# Polar metabolites in stool of healthy omnivorous human donors (HILIC, negative ion mode)

Stool from healthy adult fecal microbiota transplant donors eating an omnivorous diet was homogenized, extracted with methanol and profiled by hydrophilic-interaction chromatography with negative electrospray ionization. This mode captures organic acids, nucleobases, sugars and short-chain fatty acids, many of which are produced by gut bacterial fermentation.

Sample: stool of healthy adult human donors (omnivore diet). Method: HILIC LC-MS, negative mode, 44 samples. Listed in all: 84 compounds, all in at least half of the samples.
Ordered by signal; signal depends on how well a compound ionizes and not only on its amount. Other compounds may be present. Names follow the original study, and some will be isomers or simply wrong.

Glutamic acid; Butyric acid; Isovaleric acid; Succinic acid; Uracil; Adenine; Malic acid; Xanthine; Uridine; Pantothenic acid; Hexanoic acid; Inositol; Adipic acid; Lithocholic acid; Hydrocinnamic acid; Chenodeoxycholic acid or Deoxycholic acid; Aspartic acid; Thymine; Hexose; Sorbitol; Lysine; Fumaric acid or Maleic acid; 2-Hydroxyglutaric acid.
3-Methyladipic acid or Pimelic acid; Hypoxanthine; Citric acid or Isocitric acid; 2-Oxoglutaric acid; Glyceric acid; 4-Pyridoxic acid; Lactose or Sucrose or Trehalose; Uric acid; Azelaic acid; Glycerol 3-phosphate; Sebacic acid; Caprylic acid; Phenylalanine; Lactic acid; Suberic acid; Pyruvic acid; Nicotinic acid; Oxalic acid; Alanine; Proline; Xylose; Histidine; Methionine.
Citrulline; Gentisic acid; 4-Hydroxybenzaldehyde; Quinic acid; Tyrosine; Glucuronic acid; Malonic acid; Cytidine; Glutamine; Arginine; Threonine; Guanine; Theophylline; 3,4-Dihydroxyphenylglycol; Phenylacetic acid; Taurine; Indole-3-propionic acid; Tryptophan; Benzoic acid; N6-Acetyllysine; Guanosine; Eicosapentaenoic acid; Norepinephrine.
alpha-Hydroxybutyric acid or beta-Hydroxybutyric acid; Glycodeoxycholic acid or Glycochenodeoxycholic acid; 3,4-Dihydroxybenzylamine; Linoleoyl ethanolamide; 3-Hydroxykynurenic acid; Xanthurenic acid; 2-Furoylglycine; Riboflavin; 2-Aminoadipic acid; Erythronic acid; Quinolinic acid; Hexose phosphate; Pentose phosphate; 4-Hydroxybenzeneacetonitrile; dCMP.

Butyric and isovaleric acids, products of bacterial fermentation of fiber and of branched-chain amino acids respectively, rank high alongside glutamic and succinic acids. Several entries are isomer groups that the method could not separate, such as hexose or the disaccharides lactose, sucrose and trehalose.